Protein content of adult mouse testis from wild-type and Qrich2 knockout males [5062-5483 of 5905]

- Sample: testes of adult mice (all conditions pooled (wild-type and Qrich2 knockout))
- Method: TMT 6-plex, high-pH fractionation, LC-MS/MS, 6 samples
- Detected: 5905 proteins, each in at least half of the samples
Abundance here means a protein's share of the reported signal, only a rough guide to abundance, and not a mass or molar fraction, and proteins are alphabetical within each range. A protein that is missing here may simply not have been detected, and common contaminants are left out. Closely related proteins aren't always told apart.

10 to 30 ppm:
- Enhancer of rudimentary homolog (1700018B24Rik)
- Prohibitin (1700071K01Rik)
- Uncharacterized protein C11orf98 homolog (1810009A15Rik)
- Acetoacetyl-CoA synthetase (Aacs)
- Alanine- and arginine-rich domain-containing protein (Aard)
- ATP-binding cassette sub-family A member 17 (Abca17)
- ATP-dependent translocase ABCB1 (Abcb1a/Abcb1b/Abcb4)
- ATP-binding cassette sub-family C member 12 (Abcc12)
- ATP-binding cassette sub-family D member 2 (Abcd2)
- BRCA1-A complex subunit Abraxas 1 (Abraxas1)
- Adrenocortical dysplasia protein (Acd)
- Long-chain-fatty-acid--CoA ligase 4 (Acsl4)
- Actin-related protein 6 (Actr6)
- N-acyl-aromatic-L-amino acid amidohydrolase (carboxylate-forming) (Acy3)
- tRNA-specific adenosine deaminase 2 (Adat2)
- Glycogen debranching enzyme (Agl)
- Transcription factor Gibbin (Ahdc1)
- Activator of 90 kDa heat shock protein ATPase homolog 2 (Ahsa2)
- A-kinase anchor protein 13 (Akap13)
- Retinaldehyde dehydrogenase 3 (Aldh1a3)
- Probable RNA/DNA demethylase ALKBH6 (Alkbh6)
- Alpha-ketoglutarate-dependent dioxygenase alkB homolog 7, mitochondrial (Alkbh7)
- AMP deaminase 2 (Ampd2)
- Anaphase-promoting complex subunit 2 (Anapc2)
- Anaphase-promoting complex subunit 7 (Anapc7)
- Ankyrin-3 (Ank3)
- Ankyrin repeat and EF-hand domain-containing protein 1 (Ankef1)
- Ankyrin repeat domain-containing protein 40 (Ankrd40)
- Aminopeptidase N (Anpep)
- Adenine nucleotide translocase lysine N-methyltransferase (Antkmt)
- AP-1 complex subunit sigma-1A (Ap1s1)
- Amyloid protein-binding protein 2 (Appbp2)
- Rho guanine nucleotide exchange factor 11 (Arhgef11)
- LisH domain-containing protein ARMC9 (Armc9)
- Calcium-transporting ATPase type 2C member 1 (Atp2c1)
- V-type proton ATPase 116 kDa subunit a 2 (Atp6v0a2)
- Transcriptional regulator ATRX (Atrx)
- BBSome complex member BBS5 (Bbs5)
- BET1 homolog (Bet1)
- Biogenesis of lysosome-related organelles complex 1 subunit 6 (Bloc1s6)
- Bactericidal permeability-increasing protein (Bpi)
- Lys-63-specific deubiquitinase BRCC36-like (Brcc3dc)
- Bromodomain-containing protein 9 (Brd9)
- Ciliary-associated calcium-binding coiled-coil protein 1 (Cabcoco1)
- Caveolae-associated protein 3 (Cavin3)
- Coiled-coil domain-containing protein 116 (Ccdc116)
- Coiled-coil domain-containing protein 157 (Ccdc157)
- Coiled-coil domain-containing protein 18 (Ccdc18)
- Coiled-coil domain containing 185 (Ccdc185)
- Coiled-coil domain-containing protein 88B (Ccdc88b)
- Cerebral cavernous malformations protein 2 homolog (Ccm2)
- Cyclin-A1 (Ccna1)
- Cyclin-K (Ccnk)
- Cyclin-Y (Ccny)
- Scavenger receptor cysteine-rich type 1 protein M130 (Cd163)
- Membrane cofactor protein (Cd46)
- Complement decay-accelerating factor transmembrane isoform (Cd55b)
- CD81 antigen (Cd81)
- Anaphase-promoting complex subunit CDC26 (Cdc26)
- Cadherin-2 (Cdh2)
- Cyclin-dependent kinase 13 (Cdk13)
- Cyclin-dependent kinase 4 (Cdk4)
- CCAAT/enhancer-binding protein zeta (Cebpz)
- Centrosomal protein of 120 kDa (Cep120)
- Centrosomal protein 192 (Cep192)
- Ceramide synthase 2 (Cers2)
- Protein Flattop (Cfap126)
- Choline kinase alpha (Chka)
- Beta-chimaerin (Chn2)
- Calcineurin B homologous protein 2 (Chp2)
- Chromatin accessibility complex protein 1 (Chrac1)
- Calcium and integrin-binding protein 1 (Cib1)
- Ciz1 protein (Ciz1)
- CLK4-associating serine/arginine rich protein (Clasrp)
- Uncharacterized protein CLBA1 (Clba1)
- C-type lectin domain family 12 member B (Clec12b)
- Tetranectin (Clec3b)
- Cx9C motif-containing protein 4 (Cmc4)
- CKLF-like MARVEL transmembrane domain-containing protein 2B (Cmtm2b)
- Consortin (Cnst)
- Cytochrome c oxidase assembly factor 6 homolog (Coa6)
- COMM domain-containing protein 2 (Commd2)
- Catechol O-methyltransferase domain-containing protein 1 (Comtd1)
- 2-methoxy-6-polyprenyl-1,4-benzoquinol methylase, mitochondrial (Coq5)
- Crk-like protein (Crkl)
- Casein kinase I isoform delta (Csnk1d/Csnk1e)
- Centriolar satellite-associated tubulin polyglutamylase complex regulator 1 (Cstpp1)
- Cancer/testis antigen 45 (Ct45a)
- Uncharacterized protein C6orf47 homolog (D17h6s53e)
- Dolichyl-diphosphooligosaccharide--protein glycosyltransferase subunit DAD1 (Dad1)
- DDB1- and CUL4-associated factor 11 (Dcaf11)
- DDB1- and CUL4-associated factor 13 (Dcaf13)
- mRNA-decapping enzyme 1B (Dcp1b)
- dCTP pyrophosphatase 1 (Dctpp1)
- DCN1-like protein 2 (Dcun1d2)
- ATP-dependent RNA helicase DDX18 (Ddx18)
- RNA helicase (Ddx19b)
- DENN domain-containing protein 10 (Dennd10)
- DEP domain-containing mTOR-interacting protein (Deptor)
- D-glutamate cyclase, mitochondrial (Dglucy)
- 2-oxoadipate dehydrogenase complex component E1 (Dhtkd1)
- Disco-interacting protein 2 homolog B (Dip2b)
- H/ACA ribonucleoprotein complex subunit DKC1 (Dkc1)
- Dynein axonemal assembly factor 19 (Dnaaf19)
- DnaJ homolog subfamily C member 1 (Dnajc1)
- DnaJ homolog subfamily C member 27 (Dnajc27)
- 2-(3-amino-3-carboxypropyl)histidine synthase subunit 1 (Dph1)
- Probable E3 ubiquitin-protein ligase DTX2 (Dtx2)
- tRNA-dihydrouridine(20) synthase [NAD(P)+]-like (Dus2)
- Segment polarity protein dishevelled homolog DVL-1 (Dvl1)
- Evolutionarily conserved signaling intermediate in Toll pathway, mitochondrial (Ecsit)
- Erythroid differentiation-related factor 1 (Edrf1)
- Polycomb protein EED (Eed)
- Egl nine homolog 1 (Egln1)
- EP300-interacting inhibitor of differentiation 3 (Eid3)
- ELAV-like protein 2 (Elavl2)
- ETS-related transcription factor Elf-2 (Elf2)
- Enkurin domain-containing protein 1 (Enkd1)
- Protein 4.1 (Epb41)
- Band 4.1-like protein 5 (Epb41l5)
- Bifunctional epoxide hydrolase 2 (Ephx2)
- Eppin (Eppin)
- DNA excision repair protein ERCC-1 (Ercc1)
- Persulfide dioxygenase ETHE1, mitochondrial (Ethe1)
- Nuclease EXOG, mitochondrial (Exog)
- Exosome complex component MTR3 (Exosc6)
- Exosome complex component RRP43 (Exosc8)
- Protein Noxp20 (Fam114a1)
- Constitutive coactivator of peroxisome proliferator-activated receptor gamma (Fam120b)
- Family with sequence similarity 186, member B (Fam186b)
- Protein FAM234A (Fam234a)
- Protein FAM24A (Fam24a)
- Protein FAM3D (Fam3d)
- Protein FAM83D (Fam83d)
- Family with sequence similarity 8, member A1 (Fam8a1)
- F-box only protein 7 (Fbxo7)
- Bis(5'-adenosyl)-triphosphatase (Fhit)
- Flagellum-associated coiled-coil domain-containing protein 1 (Flacc1)
- FAD-dependent oxidoreductase domain-containing protein 1 (Foxred1)
- Secreted frizzled-related protein 3 (Frzb)
- Golgi-associated RAB2 interactor protein 5A (Garin5a)
- Growth arrest-specific protein 6 (Gas6)
- Guanine deaminase (Gda)
- Gem-associated protein 6 (Gemin6)
- FAD-linked sulfhydryl oxidase ALR (Gfer)
- Glutathione hydrolase 7 (Ggt7)
- GTPase IMAP family member 4 (Gimap4)
- Glutaredoxin-1 (Glrx)
- Glycerate kinase (Glyctk)
- Protein FAM205A (Gm12429)
- Predicted gene 1140 (Gm14692)
- Rbm31x protein (Gm4916)
- Glia maturation factor gamma (Gmfg)
- Guanine nucleotide-binding protein G(i) subunit alpha-1 (Gnai1)
- Guanine nucleotide-binding protein G(q) subunit alpha (Gnaq)
- Guanine nucleotide-binding protein subunit beta-like protein 1 (Gnb1l)
- Guanine nucleotide-binding protein-like 3 (Gnl3)
- G patch domain-containing protein 2 (Gpatch2)
- Phosphatidylinositol-glycan-specific phospholipase D (Gpld1)
- Protein GPR107 (Gpr107)
- G-rich sequence factor 1 (Grsf1)
- General transcription factor IIH subunit 5 (Gtf2h5)
- General transcription factor 3C polypeptide 4 (Gtf3c4)
- G2 and S phase-expressed protein 1 (Gtse1)
- Haloacid dehalogenase-like hydrolase domain-containing protein 3 (Hdhd3)
- HEAT repeat-containing protein 6 (Heatr6)
- E3 ubiquitin-protein ligase HECTD3 (Hectd3)
- Biotin--protein ligase (Hlcs)
- Non-histone chromosomal protein HMG-14 (Hmgn1)
- Homer protein homolog 1 (Homer1)
- Haptoglobin (Hp)
- Hippocalcin-like protein 4 (Hpcal4)
- Gamma-interferon-inducible lysosomal thiol reductase (Ifi30)
- Immunoglobulin-binding protein 1 (Igbp1)
- Insulin-like growth factor-binding protein 7 (Igfbp7)
- Immunoglobulin kappa variable 1-135 (Igkv1-135)
- Immunoglobulin kappa variable 5-39 (Igkv5-39)
- Protein ILRUN (Ilrun)
- Inhibitor of growth protein 4 (Ing4)
- Phosphatidylinositol 3,4,5-trisphosphate 5-phosphatase 1 (Inpp5d)
- Integrator complex subunit 14 (Ints14)
- Inter-alpha-trypsin inhibitor heavy chain H5 (Itih5)
- Izumo sperm-egg fusion protein 2 (Izumo2)
- KN motif and ankyrin repeat domains 1 (Kank1)
- Histone acetyltransferase KAT5 (Kat5)
- Lysine-specific demethylase 3B (Kdm3b)
- Kinesin-like protein KIF20B (Kif20b)
- Centrosomal protein kizuna (Kiz)
- Kinesin light chain 3 (Klc3)
- Importin subunit alpha-5 (Kpna1)
- KICSTOR complex protein kaptin (Kptn)
- Laminin subunit gamma-3 (Lamc3)
- Lipoyl synthase, mitochondrial (Lias)
- Serine/threonine-protein kinase LMTK2 (Lmtk2)
- Lysophosphatidic acid receptor 3 (Lpar3)
- Phosphatidate phosphatase LPIN1 (Lpin1)
- Leucine-rich repeat-containing protein 69 (Lrrc69)
- Leucine-rich repeat and death domain-containing protein 1 (Lrrd1)
- E3 ubiquitin-protein ligase LRSAM1 (Lrsam1)
- Beta-mannosidase (Manba)
- Mitogen-activated protein kinase kinase kinase 21 (Map3k21)
- Mitogen-activated protein kinase kinase kinase 7 (Map3k7)
- Mitogen-activated protein kinase kinase kinase kinase 5 (Map4k5)
- RING-type E3 ubiquitin transferase (Marchf10)
- E3 ubiquitin-protein ligase MARCHF5 (Marchf5)
- MBT domain-containing protein 1 (Mbtd1)
- Nuclear protein MDM1 (Mdm1)
- Mediator of RNA polymerase II transcription subunit 10 (Med10)
- Mediator of RNA polymerase II transcription subunit 16 (Med16)
- Mediator of RNA polymerase II transcription subunit 22 (Med22)
- MICAL-like protein 2 (Micall2)
- Calcium uptake protein 2, mitochondrial (Micu2)
- Protein AF1q (Mllt11)
- Molybdenum cofactor biosynthesis protein 1 (Mocs1)
- MORN repeat-containing protein 2 (Morn2)
- Motile sperm domain-containing protein 2 (Mospd2)
- Maestro heat-like repeat-containing protein family member 2B (Mroh2b)
- Large ribosomal subunit protein uL15m (Mrpl15)
- Large ribosomal subunit protein bL27m (Mrpl27)
- Large ribosomal subunit protein mL38 (Mrpl38)
- Large ribosomal subunit protein mL40 (Mrpl40)
- Large ribosomal subunit protein mL46 (Mrpl46)
- Large ribosomal subunit protein uL29m (Mrpl47)
- Large ribosomal subunit protein mL62 (Mrpl58)
- Small ribosomal subunit protein uS2m (Mrps2)
- Large ribosomal subunit protein mL65 (Mrps30)
- Small ribosomal subunit protein bS6m (Mrps6)
- MSL complex subunit 3B (Msl3b)
- Mitochondrial carrier homolog 1 (Mtch1)
- Microtubule cross-linking factor 1 (Mtcl1)
- Mitochondrial fission regulator 1 (Mtfr1)
- Myb-related protein A (Mybl1)
- Unconventional myosin-IXa (Myo9a)
- NEDD4-binding protein 1 (N4bp1)
- N-alpha-acetyltransferase 20 (Naa20)
- NGFI-A-binding protein 1 (Nab1)
- BEACH domain-containing protein (Nbeal1)
- Condensin-2 complex subunit D3 (Ncapd3)
- Nuclear receptor corepressor 1 (Ncor1)
- Nuclear distribution protein nudE-like 1 (Ndel1/Nde1)
- Nuclear envelope integral membrane protein 1 (Nemp1)
- Nexilin (Nexn)
- Nrf1 protein (Nrf1)
- Nurim (Nrm)
- tRNA (cytosine(72)-C(5))-methyltransferase NSUN6 (Nsun6)
- Protein N-terminal asparagine amidohydrolase (Ntan1)
- Occludin (Ocln)
- Protein odr-4 homolog (Odr4)
- 2-oxoglutarate and iron-dependent oxygenase domain-containing protein 3 (Ogfod3)
- Origin recognition complex subunit 4 (Orc4)
- Oxysterol-binding protein-related protein 2 (Osbpl2)
- Esterase OVCA2 (Ovca2)
- Ig kappa chain V-V region HP 124E1 (P01647)
- Prolyl 3-hydroxylase 1 (P3h1)
- ATPase PAAT (Paat)
- Bifunctional 3'-phosphoadenosine 5'-phosphosulfate synthase 1 (Papss1)
- Bifunctional 3'-phosphoadenosine 5'-phosphosulfate synthase 2 (Papss2)
- Beta-parvin (Parvb)
- PDZ domain-containing protein 11 (Pdzd11)
- Proenkephalin-A (Penk)
- Peroxisomal targeting signal 1 receptor (Pex5)
- Prefoldin subunit 4 (Pfdn4)
- Geranylgeranyl transferase type-1 subunit beta (Pggt1b)
- CDP-diacylglycerol--glycerol-3-phosphate 3-phosphatidyltransferase, mitochondrial (Pgs1)
- PHD finger protein 14 (Phf14)
- E3 SUMO-protein ligase PIAS2 (Pias2/Pias1)
- Phosphatidylinositol 3-kinase regulatory subunit beta (Pik3r2)
- Phosphatidylinositol transfer protein beta isoform (Pitpnb)
- Cytosolic phospholipase A2 (Pla2g4a)
- 1-phosphatidylinositol 4,5-bisphosphate phosphodiesterase beta-1 (Plcb1)
- 1-phosphatidylinositol 4,5-bisphosphate phosphodiesterase gamma-1 (Plcg1)
- Pleckstrin homology domain-containing family A member 7 (Plekha7)
- Pleckstrin homology domain-containing family F member 1 (Plekhf1)
- Phosphomevalonate kinase (Pmvk)
- Patatin-like phospholipase domain-containing protein 6 (Pnpla6)
- GDP-fucose protein O-fucosyltransferase 1 (Pofut1)
- Pogo transposable element with ZNF domain (Pogz)
- DNA polymerase delta subunit 2 (Pold2)
- DNA-directed RNA polymerase III subunit RPC2 (Polr3b)
- DNA-directed RNA polymerase III subunit RPC3 (Polr3c)
- Nuclear envelope pore membrane protein POM 121 (Pom121)
- Uncharacterized protein (Potefam1)
- Serine/threonine-protein phosphatase with EF-hands 1 (Ppef1)
- Protoporphyrinogen oxidase (Ppox)
- Protein phosphatase 1 regulatory subunit 42 (Ppp1r42)
- Serine/threonine-protein phosphatase 2A 56 kDa regulatory subunit (Ppp2r5d)
- cAMP-dependent protein kinase catalytic subunit beta (Prkacb)
- PRKR-interacting protein 1 (Prkrip1)
- Protein arginine N-methyltransferase 3 (Prmt3)
- Major prion protein (Prnp)
- Prolyl-tRNA synthetase associated domain-containing protein 1 (Prorsd1)
- Pre-mRNA-splicing factor 18 (Prpf18)
- Y-linked serine-like protease (Prssly)
- Presenilin-1 (Psen1/Psen2)
- Proteasome subunit beta type-8 (Psmb8)
- Proteasome subunit beta type-9 (Psmb9)
- Proteasome assembly chaperone 4 (Psmg4)
- Tyrosine-protein phosphatase non-receptor type 6 (Ptpn6)
- Uncharacterized protein C8orf74 homolog (Q80ZQ3)
- Mitochondrial protein C2orf69 homolog (Q9D9H8)
- Queuine tRNA-ribosyltransferase catalytic subunit 1 (Qtrt1)
- Rab-like protein 3 (Rabl3)
- Retinoblastoma-binding protein 5 (Rbbp5)
- RanBP-type and C3HC4-type zinc finger-containing protein 1 (Rbck1)
- Probable RNA-binding protein 19 (Rbm19)
- RNA-binding protein 33 (Rbm33)
- RNA-binding protein 47 (Rbm47)
- Receptor expression-enhancing protein 2 (Reep2)
- Receptor expression-enhancing protein 4 (Reep4)
- Receptor accessory protein 6 (Reep6)
- Reticulophagy regulator 3 (Retreg3)
- Replication factor C subunit 5 (Rfc5)
- Rieske domain-containing protein (Rfesd)
- Regulator of G-protein signaling 10 (Rgs10)
- Regulator of G-protein signaling 22 (Rgs22)
- Rhomboid domain-containing protein 3 (Rhbdd3)
- Mitochondrial Rho GTPase 2 (Rhot2)
- Chaperone Ric-8A (Ric8a)
- Regulator of microtubule dynamics protein 1 (Rmdn1)
- E3 ubiquitin-protein ligase RNF167 (Rnf167)
- E3 ubiquitin-protein ligase RNF34 (Rnf34)
- E3 ubiquitin-protein ligase RNF6 (Rnf6)
- Protein rogdi homolog (Rogdi)
- Ribulose-phosphate 3-epimerase (Rpe)
- Round spermatid basic protein 1-like (Rsbn1l)
- RING finger and SPRY domain-containing protein 1 (Rspry1)
- Replication termination factor 2 (Rtf2)
- Protein S100-A1 (S100a1)
- SAP30-binding protein (Sap30bp)
- Stabilizer of axonemal microtubules 1 (Saxo1)
- Myotubularin-related protein 13 (Sbf2)
- Selenocysteine lyase (Scly)
- Protein-associating with the carboxyl-terminal domain of ezrin (Scyl3)
- SEC24 homolog D, COPII coat complex component (Sec24d)
- Selenocysteine insertion sequence-binding protein 2 (Secisbp2)
- Thioredoxin reductase-like selenoprotein T (Selenot)
- cDNA sequence BC089491 (Selenov)
- Heparin cofactor 2 (Serpind1)
- Splicing factor, suppressor of white-apricot homolog (Sfswap)
- Shugoshin 2A (Sgo2a)
- SH2B adapter protein 1 (Sh2b1)
- Sickle tail protein (Skt)
- Testis anion transporter 1 (Slc26a8)
- Adenosine 3'-phospho 5'-phosphosulfate transporter 1 (Slc35b2)
- Sodium bicarbonate cotransporter 3 (Slc4a7)
- Y+L amino acid transporter 2 (Slc7a6)
- Small integral membrane protein 20 (Smim20)
- Synaptosomal-associated protein 47 (Snap47)
- U4/U6.U5 small nuclear ribonucleoprotein 27 kDa protein (Snrnp27)
- Small nuclear ribonucleoprotein F (Snrpf)
- Sorting nexin-25 (Snx25)
- Son of sevenless homolog 1 (Sos1)
- Spermatogenesis associated 31 subfamily D, member 1C (Spata31d1c)
- Spermatogenesis-associated protein 32 (Spata32)
- Spermatogenesis-associated protein 7 homolog (Spata7)
- Sperm-associated microtubule inner protein 5 (Spmip5)
- Protein SPMIP9 (Spmip9)
- Spectrin alpha chain, erythrocytic 1 (Spta1)
- Splicing regulatory glutamine/lysine-rich protein 1 (Srek1)
- Alpha-N-acetylneuraminate alpha-2,8-sialyltransferase ST8SIA3 (St8sia3)
- Cohesin subunit SA-2 (Stag2)
- Signal transducing adapter molecule 1 (Stam)
- Steroidogenic acute regulatory protein, mitochondrial (Star)
- Serine/threonine-protein kinase 17B (Stk17b)
- Striatin-interacting protein 1 (Strip1)
- Syntaxin-4 (Stx4)
- Syntaxin-6 (Stx6)
- Syntaxin-8 (Stx8)
- Syntaxin-binding protein 3 (Stxbp3)
- Sin3 histone deacetylase corepressor complex component SDS3 (Suds3)
- Synaptojanin-2 (Synj2)
- Synaptotagmin-like protein 4 (Sytl4)
- Serine/threonine-protein kinase TAO3 (Taok3)
- Transmembrane anterior posterior transformation protein 1 (Tapt1)
- TBC1 domain family member 8 (Tbc1d8)
- Dynein regulatory complex subunit 5 (Tcte1)
- Telomeric repeat-binding factor 2 (Terf2)
- Alpha-globin transcription factor CP2 (Tfcp2)
- Transcription factor E3 (Tfe3)
- Mitochondrial import inner membrane translocase subunit Tim10 B (Timm10b)
- Mitochondrial import inner membrane translocase subunit Tim21 (Timm21)
- Mitochondrial import inner membrane translocase subunit Tim23 (Timm23)
- Mitochondrial import inner membrane translocase subunit Tim29 (Timm29)
- Transducin-like enhancer protein 1 (Tle1/Tle4)
- Transmembrane 9 superfamily member 1 (Tm9sf1)
- Transmembrane and coiled-coil domain protein 3 (Tmcc3)
- Transmembrane and coiled-coil domain-containing protein 5A (Tmco5a)
- Transmembrane and coiled-coil domain-containing protein 5B (Tmco5b)
- Transmembrane protein 120A (Tmem120a)
- Transmembrane protein 164 (Tmem164)
- Transmembrane protein 209 (Tmem209)
- Transmembrane protein 43 (Tmem43)
- Meckelin (Tmem67)
- 182 kDa tankyrase-1-binding protein (Tnks1bp1)
- Trinucleotide repeat-containing gene 6B protein (Tnrc6b)
- tRNA selenocysteine 1-associated protein 1 (Trnau1ap)
- Testis-specific serine/threonine-protein kinase 6 (Tssk6)
- Tetratricopeptide repeat protein 39A (Ttc39a)
- Tubulin beta-2B chain (Tubb2b/Tubb2a)
- Tumor suppressor candidate gene 1 protein homolog (Tusc1)
- Thioredoxin domain-containing protein 17 (Txndc17)
- Ubiquitin-conjugating enzyme E2 B (Ube2b)
- Ubiquitin-conjugating enzyme E2 G2 (Ube2g2)
- Nucleolar transcription factor 1 (Ubtf)
- Uridine-cytidine kinase 1 (Uck1)
- UDP-glucuronosyltransferase (Ugt1a6b)
- Ubiquitin carboxyl-terminal hydrolase 28 (Usp28)
- Ubiquitin carboxyl-terminal hydrolase 30 (Usp30)
- Valine--tRNA ligase, mitochondrial (Vars2)
- von Hippel-Lindau disease tumor suppressor (Vhl)
- Vacuolar protein sorting 13D (Vps13d)
- Syndetin (Vps50)
- Vacuolar protein sorting-associated protein 8 homolog (Vps8)
- WW domain-containing adapter protein with coiled-coil (Wac)
- Postacrosomal sheath WW domain-binding protein (Wbp2nl)
- WD repeat-containing protein 44 (Wdr44)
- WD repeat domain phosphoinositide-interacting protein 1 (Wipi1)
- Serine/threonine-protein kinase WNK3 (Wnk3)
- 5'-3' exoribonuclease 1 (Xrn1)
- Zinc finger C2HC domain-containing protein 1A (Zc2hc1a)
- Zinc finger MYM-type protein 3 (Zmym3)
- Zinc finger ZZ-type and EF-hand domain-containing protein 1 (Zzef1)